BZZ1 Protein BZZ1, Saccharomyces cerevisiae

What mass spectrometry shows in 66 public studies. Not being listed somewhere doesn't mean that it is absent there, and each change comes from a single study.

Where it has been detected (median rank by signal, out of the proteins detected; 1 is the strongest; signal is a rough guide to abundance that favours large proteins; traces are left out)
  cultured cells: #1500 of 3500 (56 studies, middle half 1100 to 1700)
  colonies: #1300 of 2500 (1 study)

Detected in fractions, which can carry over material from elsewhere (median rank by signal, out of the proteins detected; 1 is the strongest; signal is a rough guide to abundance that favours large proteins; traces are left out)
  cultured cells, crude membranes: #460 of 3500 (1 study)
  cultured cells, vacuoles: #320 of 1200 (3 studies, 240 to 480)
  cultured cells, 12,000 g pellet: #660 of 3600 (1 study)
  cultured cells, 24,000 g pellet: #670 of 3400 (1 study)

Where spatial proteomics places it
  actin-associated: yeast cells
  actin cytoskeleton: yeast cells

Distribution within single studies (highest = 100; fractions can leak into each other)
  fractions of cultured cells: ER membranes, Rtn1 immunoisolation 100, crude membranes 71, whole 34, carbonate-washed membranes 30
  fractions of cultured cells: 30 kDa filter retentate 100, 50 kDa filter retentate 43, 100 kDa filter retentate 20
  fractions of cultured cells: 12,000 g pellet 100, 24,000 g pellet 94, 6,000 g pellet 55, 78,000 g pellet 25, down to cytosol 4

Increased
  tunicamycin (4 h) vs untreated — wild-type Saccharomyces cerevisiae cells grown in SCD medium — 1.6-fold (n=4)
  42 °C for 60 min vs 25 °C, wild type — Saccharomyces cerevisiae cells — 2.3-fold (n=3)
  42 °C for 60 min vs 25 °C, Hsf1-depleted Msn2/4-deleted cells — Saccharomyces cerevisiae cells — 1.9-fold (n=3)
  42 °C for 30 min vs 25 °C, Hsf1-depleted Msn2/4-deleted cells — Saccharomyces cerevisiae anchor-away strain cells — 3.2-fold (n=3)
  37 °C vs 23 °C in wild type — mitochondria isolated from Saccharomyces cerevisiae YPH499 cells — 1.5-fold (n=4)

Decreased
  46 °C for 30 min vs 25 °C — soluble fraction of Saccharomyces cerevisiae cultures — quantified only in 25 °C (n=3)

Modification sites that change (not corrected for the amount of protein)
  S463 phosphorylation (P38822): rapamycin for 1 h vs untreated, in npr1 deletion cells — Saccharomyces cerevisiae cells grown in synthetic dextrose complete medium — 1.7-fold lower (n=3)
  S463 phosphorylation (P38822): nitrogen starvation vs exponential growth, wild type — Saccharomyces cerevisiae wild-type cells grown in synthetic dextrose complete medium — 1.9-fold lower (n=6)
  S472 phosphorylation (P38822): 8 days of starvation vs exponential growth, both untreated — Saccharomyces cerevisiae cells grown in SD medium — 3.3-fold higher (n=3)
  S472 phosphorylation (P38822): heat shock vs exponential growth, both untreated — Saccharomyces cerevisiae cells grown in SD medium — 5.9-fold higher (n=3)
  S472 phosphorylation (P38822): starvation vs exponential growth — Saccharomyces cerevisiae BY4741 cells — 3.2-fold higher (n=2)
  S476 phosphorylation (P38822): rapamycin for 1 h vs untreated, in npr1 deletion cells — Saccharomyces cerevisiae cells grown in synthetic dextrose complete medium — 1.6-fold lower (n=3)
  S476 phosphorylation (P38822): PKA inhibitor vs untreated, in exponential growth — Saccharomyces cerevisiae cells grown in SD medium — 3.8-fold lower (n=3)
  S476 phosphorylation (P38822): nitrogen starvation vs exponential growth, wild type — Saccharomyces cerevisiae wild-type cells grown in synthetic dextrose complete medium — 1.5-fold lower (n=6)
  S476 phosphorylation (P38822): starvation vs exponential growth — Saccharomyces cerevisiae BY4741 cells — 3.8-fold higher (n=2)
  S554 phosphorylation (P38822): rapamycin for 1 h vs untreated, in npr1 deletion cells — Saccharomyces cerevisiae cells grown in synthetic dextrose complete medium — 1.6-fold higher (n=3)
  T557 phosphorylation (P38822): nitrogen starvation vs exponential growth, wild type — Saccharomyces cerevisiae wild-type cells grown in synthetic dextrose complete medium — 1.8-fold lower (n=6)
  T576 phosphorylation (P38822): nitrogen starvation vs exponential growth, wild type — Saccharomyces cerevisiae wild-type cells grown in synthetic dextrose complete medium — 1.6-fold lower (n=6)
  T576 phosphorylation (P38822): starvation vs exponential growth — Saccharomyces cerevisiae BY4741 cells — 3.2-fold higher (n=2)